**OSJNBb0021O11.27 – Uncharacterized protein in Oryza sativa**

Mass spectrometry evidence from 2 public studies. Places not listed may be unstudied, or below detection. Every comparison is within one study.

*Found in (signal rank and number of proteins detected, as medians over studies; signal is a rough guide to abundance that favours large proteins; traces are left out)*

seed	no. 1700 of 6000 (1 study)
seedling	no. 2700 of 4200 (1 study)

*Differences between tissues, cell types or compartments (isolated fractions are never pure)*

Oryza sativa | seed vs leaf | 2.4× lower (n=3)